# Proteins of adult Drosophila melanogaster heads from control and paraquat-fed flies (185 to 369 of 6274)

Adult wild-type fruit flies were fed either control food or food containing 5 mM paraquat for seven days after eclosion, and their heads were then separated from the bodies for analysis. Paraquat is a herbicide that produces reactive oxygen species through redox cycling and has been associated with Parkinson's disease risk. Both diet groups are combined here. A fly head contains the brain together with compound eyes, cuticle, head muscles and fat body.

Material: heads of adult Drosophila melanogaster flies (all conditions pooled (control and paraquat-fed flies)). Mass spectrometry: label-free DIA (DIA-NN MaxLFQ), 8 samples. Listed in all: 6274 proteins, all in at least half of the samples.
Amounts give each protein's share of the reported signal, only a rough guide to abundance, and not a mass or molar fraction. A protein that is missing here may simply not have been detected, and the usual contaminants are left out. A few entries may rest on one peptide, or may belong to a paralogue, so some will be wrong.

| rank | symbol | accession | protein name | share (ppm) |
| --- | --- | --- | --- | --- |
| 185 | RpS3 | Q06559 | Small ribosomal subunit protein uS3 | 990 |
| 186 | Pdhb | Q7K5K3 | Pyruvate dehydrogenase E1 component subunit beta, mitochondrial | 990 |
| 187 | RpL7A | P46223 | Large ribosomal subunit protein eL8 | 980 |
| 188 | Sod2 | Q00637 | Superoxide dismutase [Mn], mitochondrial | 980 |
| 189 | Dmel\CG11267 | Q9VU35 | 10 kDa heat shock protein, mitochondrial | 970 |
| 190 | eEF1alpha2 | P05303 | Elongation factor 1-alpha 2 | 970 |
| 191 | Sod1 | P61851 | Superoxide dismutase [Cu-Zn] | 960 |
| 192 | glob1 | Q9VF15 | GEO09476p1 | 950 |
| 193 | Dmel\CG18135 | Q86BI9 | Uncharacterized protein, isoform D | 950 |
| 194 | Ar3 | Q9Y112 | BcDNA.GH10614 | 940 |
| 195 | jdp | Q9TVP3 | J domain-containing protein | 940 |
| 196 | ATPsynE | O77134 | ATP synthase subunit e, mitochondrial | 940 |
| 197 | RpS6 | P29327 | Small ribosomal subunit protein eS6 | 940 |
| 198 | AnxB9 | P22464 | Annexin B9 | 930 |
| 199 | Snap25 | P36975 | Synaptosomal-associated protein 25 | 920 |
| 200 | EndoA | Q8T390 | Endophilin-A | 920 |
| 201 | fax | Q95RI5 | Failed axon connections | 920 |
| 202 | OtopLa | E1JJE6 | Otopetrin-like a, isoform C | 910 |
| 203 | Unc-115a | E1JIH3 | Uncoordinated 115a, isoform B | 910 |
| 204 | eEF5 | Q9GU68 | Eukaryotic translation initiation factor 5A | 900 |
| 205 | Mgstl | Q8SY19 | Glutathione transferase | 870 |
| 206 | BcDNA.GH02439 | Q9Y164 | BcDNA.GH02439 | 870 |
| 207 | UK114 | Q9V3W0 | RutC family protein UK114 | 870 |
| 208 | jar | Q01989 | Myosin heavy chain 95F | 870 |
| 209 | Dmel\CG17327 | Q9VG06 | Aminoacyl-tRNA hydrolase | 870 |
| 210 | CG4588 | R9PY51 | Uncharacterized protein | 860 |
| 211 | Acbp8 | Q9VWD5 | LD35087p | 850 |
| 212 | Rab3 | P25228 | Ras-related protein Rab-3 | 850 |
| 213 | Cpr49Ag | A1Z8Z3 | Cuticular protein 49Ag | 850 |
| 214 | Phb2 | A8DYI6 | Prohibitin | 850 |
| 215 | SdhC | Q9VGS3 | Succinate dehydrogenase cytochrome b560 subunit, mitochondrial | 840 |
| 216 | Paics | Q9I7S8 | Bifunctional phosphoribosylaminoimidazole carboxylase/phosphoribosylaminoimidazole succinocarboxamide synthetase | 840 |
| 217 | Bsg | Q7KTJ7 | Basigin, isoform G | 840 |
| 218 | RpL12 | Q9W1B9 | 60S ribosomal protein L12 | 830 |
| 219 | RpL23 | P48159 | Large ribosomal subunit protein uL14 | 830 |
| 220 | regucalcin | Q76NR6 | Regucalcin, isoform D | 830 |
| 221 | Arf1 | P61209 | ADP-ribosylation factor 1 | 830 |
| 222 | Syt1 | P21521 | Synaptotagmin 1 | 820 |
| 223 | Tsf1 | Q9VWV6 | Transferrin | 820 |
| 224 | beta-Spec | Q00963 | Spectrin beta chain | 810 |
| 225 | ND-24 | Q9VX36 | NADH dehydrogenase (Ubiquinone) 24 kDa subunit, isoform A | 800 |
| 226 | Mlp84B | Q24400 | Muscle LIM protein Mlp84B | 800 |
| 227 | Rab1 | O18332 | FI01544p | 800 |
| 228 | RpS14a/RpS14b | C0HKA0 | Small ribosomal subunit protein uS11A | 800 |
| 229 | RpL18A | P41093 | Large ribosomal subunit protein eL20 | 790 |
| 230 | bero | Q9VII1 | UPAR/Ly6 domain-containing protein bero | 780 |
| 231 | Cat | P17336 | Catalase | 780 |
| 232 | Vha36-1 | Q9V7D2 | V-type proton ATPase subunit D 1 | 770 |
| 233 | RpL4 | P09180 | Large ribosomal subunit protein uL4 | 770 |
| 234 | RpL18 | Q9VS34 | Large ribosomal subunit protein eL18 | 770 |
| 235 | ND-75 | Q94511 | NADH-ubiquinone oxidoreductase 75 kDa subunit, mitochondrial | 770 |
| 236 | Vha68-2 | Q27331 | V-type proton ATPase catalytic subunit A isoform 2 | 760 |
| 237 | Gpo1 | Q7K569 | Glycerol-3-phosphate dehydrogenase | 750 |
| 238 | RpL13A | Q9VNE9 | Large ribosomal subunit protein uL13 | 750 |
| 239 | Phb1 | P24156 | Prohibitin 1 | 750 |
| 240 | Lsd-1 | Q9VCI3 | Lipid storage droplets surface-binding protein 1 | 750 |
| 241 | eys | A0A1F4 | Protein eyes shut | 750 |
| 242 | rdgA | Q09103 | Eye-specific diacylglycerol kinase | 750 |
| 243 | Rab8 | O18338 | LD44762p | 750 |
| 244 | ERp60 | Q3YMU0 | Protein disulfide-isomerase | 750 |
| 245 | Mtpbeta | Q9W1H8 | acetyl-CoA C-acyltransferase | 740 |
| 246 | RpS4 | P41042 | Small ribosomal subunit protein eS4 | 740 |
| 247 | Idgf4 | Q9W303 | Chitinase-like protein Idgf4 | 740 |
| 248 | Fundc1 | Q9VL16 | RE45833p | 740 |
| 249 | rdhB | Q9VD30 | GH05294p | 740 |
| 250 | bdl | Q9U4G1 | Protein borderless | 730 |
| 251 | HBS1 | Q9W074 | Protein HBS1 | 730 |
| 252 | Dmel\CG10527 | Q9W2M4 | Farnesoic acid O-methyl transferase domain-containing protein | 730 |
| 253 | Rap1 | P08645 | Ras-related protein Rap1 | 730 |
| 254 | Tsp5D | M9PDV2 | Tetraspanin | 730 |
| 255 | trol | Q9W4Y3 | Terribly reduced optic lobes, isoform AT | 710 |
| 256 | Tpi | P29613 | Triosephosphate isomerase | 710 |
| 257 | Pdi | P54399 | Protein disulfide-isomerase | 710 |
| 258 | UQCR-14 | Q9VXI6 | Cytochrome b-c1 complex subunit 7 | 710 |
| 259 | chic | P25843 | Profilin | 700 |
| 260 | PPO1 | Q7K2W6 | tyrosinase | 700 |
| 261 | Tppl | Q9VM18 | Trehalose 6-phosphate phosphatase | 690 |
| 262 | UGP | Q9VSW1 | UTP--glucose-1-phosphate uridylyltransferase | 690 |
| 263 | RpS16 | Q9W237 | Small ribosomal subunit protein uS9 | 690 |
| 264 | Cnx99A | Q9VAL7 | Calnexin 99A, isoform A | 690 |
| 265 | trp | P19334 | Transient receptor potential protein | 690 |
| 266 | ND-B17 | Q9V3W2 | Complex I-B17 | 690 |
| 267 | Echs1 | Q7JR58 | Enoyl-CoA hydratase, short chain 1, isoform A | 690 |
| 268 | ND-42 | P91929 | NADH dehydrogenase [ubiquinone] 1 alpha subcomplex subunit 10, mitochondrial | 690 |
| 269 | eIF4A | Q02748 | Eukaryotic initiation factor 4A | 680 |
| 270 | Rho1 | P48148 | Ras-like GTP-binding protein Rho1 | 680 |
| 271 | Dmel\CG9394 | Q9W2L6 | RH02475p | 680 |
| 272 | RpS13 | Q03334 | Small ribosomal subunit protein uS15 | 670 |
| 273 | Dmel\CG9512 | Q9VY05 | GH11762p | 670 |
| 274 | RpL22 | P50887 | Large ribosomal subunit protein eL22 | 670 |
| 275 | futsch | Q9W596 | Microtubule-associated protein futsch | 670 |
| 276 | PPO2 | Q9V521 | Phenoloxidase 2 | 670 |
| 277 | Men-b | E1JIZ4 | Malic enzyme | 670 |
| 278 | GS | M9NFH8 | Uncharacterized protein, isoform F | 660 |
| 279 | ND-49 | Q9V4E0 | Complex I-49kD | 660 |
| 280 | RpL6 | Q9V9W3 | 60S ribosomal protein L6 | 660 |
| 281 | Cpr49Ae | Q95RB2 | Cuticular protein 49Ae | 660 |
| 282 | Ldsdh1 | Q9W3K9 | Short-chain dehydrogenase/reductase 3 | 660 |
| 283 | svr | P42787 | Carboxypeptidase D | 660 |
| 284 | RpL10Ab | Q9VTP4 | Large ribosomal subunit protein uL1 | 660 |
| 285 | Had1 | Q9VXI1 | Beta hydroxy acid dehydrogenase 1, isoform A | 650 |
| 286 | RpS2 | P31009 | Small ribosomal subunit protein uS5 | 650 |
| 287 | PMCA | Q59DP9 | Calcium-transporting ATPase | 640 |
| 288 | RpS15Aa | P48149 | Small ribosomal subunit protein uS8A | 640 |
| 289 | ND-39 | Q9VPE2 | NADH dehydrogenase (Ubiquinone) 39 kDa subunit, isoform A | 640 |
| 290 | RpS10b | Q9VWG3 | Small ribosomal subunit protein eS10B | 640 |
| 291 | Dmel\CG10353 | Q76NS2 | Anoctamin | 640 |
| 292 | RpL3 | O16797 | Large ribosomal subunit protein uL3 | 640 |
| 293 | Aldh-III | A0A0C4DHC8 | Aldehyde dehydrogenase type III, isoform Q | 630 |
| 294 | Mecr | Q9V6U9 | Enoyl-[acyl-carrier-protein] reductase, mitochondrial | 630 |
| 295 | RpL9 | P50882 | Large ribosomal subunit protein uL6 | 630 |
| 296 | RpL14 | P55841 | Large ribosomal subunit protein eL14 | 630 |
| 297 | Nurf-38 | O77460 | Inorganic pyrophosphatase | 620 |
| 298 | veli | Q8IMT8 | Protein lin-7 homolog | 620 |
| 299 | Tps1 | Q9Y119 | BcDNA.GH08860 | 620 |
| 300 | Rh3 | P04950 | Opsin Rh3 | 620 |
| 301 | HspB8 | Q8IQW5 | RE23625p | 610 |
| 302 | Prx3 | Q9VEJ0 | Thioredoxin-dependent peroxide reductase, mitochondrial | 610 |
| 303 | Arp2 | P45888 | Actin-related protein 2 | 610 |
| 304 | AP-1-2beta | Q24253 | AP complex subunit beta | 610 |
| 305 | homer | Q0E8S7 | Homer, isoform E | 610 |
| 306 | CaMKII | Q00168 | Calcium/calmodulin-dependent protein kinase type II alpha chain | 610 |
| 307 | RpS27 | Q9VBU9 | 40S ribosomal protein S27 | 600 |
| 308 | Vha100-1 | Q9XZ10 | V-type proton ATPase subunit a | 600 |
| 309 | Rab11 | O18335 | Rab11 | 600 |
| 310 | TER94 | Q7KN62 | Transitional endoplasmic reticulum ATPase TER94 | 600 |
| 311 | Shmt | Q9W457 | Serine hydroxymethyltransferase | 590 |
| 312 | Syn | Q24546 | Synapsin | 590 |
| 313 | Eglp4 | A0A0B4KFZ1 | Entomoglyceroporin 4, isoform F | 590 |
| 314 | Pgm1 | Q9VUY9 | Phosphoglucomutase 1 | 590 |
| 315 | VhaSFD | Q9V3J1 | V-type proton ATPase subunit H | 580 |
| 316 | capt | Q9VPX6 | Adenylyl cyclase-associated protein | 580 |
| 317 | Ssadh | Q9VBP6 | Succinate-semialdehyde dehydrogenase | 580 |
| 318 | RpL27 | Q9VBN5 | 60S ribosomal protein L27 | 580 |
| 319 | RpL23A | Q9W0A8 | FI01658p | 580 |
| 320 | AP-2alpha | P91926 | AP-2 complex subunit alpha | 580 |
| 321 | Dmel\CG4291 | Q9VPU4 | FI17537p1 | 580 |
| 322 | RpL13 | P41126 | Large ribosomal subunit protein eL13 | 580 |
| 323 | ringer | Q9VV43 | Tubulin polymerization-promoting protein homolog | 580 |
| 324 | CG7065 | Q7YZA2 | Uncharacterized protein CG7065 | 580 |
| 325 | t | Q9W369 | Beta-alanyl-dopamine/carcinine hydrolase | 570 |
| 326 | Vha44 | Q9V7N5 | V-type proton ATPase subunit C | 570 |
| 327 | Taldo | Q9W1G0 | Probable transaldolase | 570 |
| 328 | cora | Q9V8R9 | Protein 4.1 homolog | 570 |
| 329 | ND-13B | Q9VTB4 | NADH dehydrogenase (Ubiquinone) 13 kDa B subunit | 570 |
| 330 | RpL10 | O61231 | Large ribosomal subunit protein uL16 | 570 |
| 331 | VAChT | O17444 | Vesicular acetylcholine transporter | 570 |
| 332 | ND-23 | Q9VF27 | NADH dehydrogenase (ubiquinone) 23 kDa subunit | 560 |
| 333 | RpS9 | P55935 | Small ribosomal subunit protein uS4 | 560 |
| 334 | Hsp60A | O02649 | Heat shock protein 60A | 560 |
| 335 | BEST:GH11240 | Q9VC18 | 5-aminoimidazole-4-carboxamide ribonucleotide formyltransferase | 560 |
| 336 | Past1 | Q8T8W3 | AT21416p | 560 |
| 337 | ReepB | A1Z9M2 | Receptor expression-enhancing protein | 560 |
| 338 | COX6B | Q9VWD1 | Cytochrome c oxidase subunit | 560 |
| 339 | RpL35A | Q9VNB9 | 60S ribosomal protein L35a | 560 |
| 340 | ND-B17.2 | Q9VQD7 | NADH dehydrogenase [ubiquinone] 1 alpha subcomplex subunit 12 | 560 |
| 341 | P32 | Q7JXC4 | CG6459 protein | 560 |
| 342 | Cpr62Bc | Q9W077 | Cuticular protein 62Bc, isoform A | 550 |
| 343 | B52 | P26686 | Serine-arginine protein 55 | 550 |
| 344 | RpL26 | Q9VVU2 | GEO07453p1 | 550 |
| 345 | ND-19 | Q9W125 | NADH dehydrogenase [ubiquinone] 1 alpha subcomplex subunit 8 | 550 |
| 346 | Chd64 | Q9VZI1 | Transgelin | 540 |
| 347 | Dmel\CG2852 | Q9W227 | Peptidyl-prolyl cis-trans isomerase | 540 |
| 348 | GstE9 | Q7K8X7 | Glutathione S transferase E9 | 540 |
| 349 | Rab6 | O18334 | Ras-related protein Rab6 | 540 |
| 350 | Lam | P08928 | Lamin Dm0 | 540 |
| 351 | GstE12 | Q9XYZ9 | Glutathione S transferase E12, isoform A | 540 |
| 352 | tmn | Q8I0D4 | RE20510p | 530 |
| 353 | Est-6 | P08171 | Esterase-6 | 530 |
| 354 | Fer1HCH | A0A0B4KI27 | Ferritin | 530 |
| 355 | CAH1 | Q9V396 | Carbonic anhydrase | 530 |
| 356 | jef | A1Z9U2 | Jet fuel, isoform A | 530 |
| 357 | RpS7 | Q9VA91 | Small ribosomal subunit protein eS7 | 530 |
| 358 | Rac1 | P40792 | Ras-related protein Rac1 | 530 |
| 359 | Dap160 | M9ND00 | Dynamin associated protein 160, isoform D | 530 |
| 360 | slf | Q8SZK9 | HL04814p | 520 |
| 361 | RpS23 | Q8T3U2 | Small ribosomal subunit protein uS12 | 520 |
| 362 | Pdpr | Q9W4K8 | FI22513p1 | 520 |
| 363 | Rab32 | A1Z7S3 | Rab32, isoform B | 520 |
| 364 | ND-B22 | Q9VJZ4 | NADH dehydrogenase [ubiquinone] 1 beta subcomplex subunit 9 | 510 |
| 365 | pkm | Q7KV34 | CHK domain-containing protein | 510 |
| 366 | RpS19a | P39018 | Small ribosomal subunit protein eS19A | 510 |
| 367 | Nap1 | Q9W1G7 | LD21576p | 510 |
| 368 | Sap-r | Q9Y125 | BcDNA.GH08312 | 500 |
| 369 | RpS15 | Q7JZW2 | 40S ribosomal protein S15 | 500 |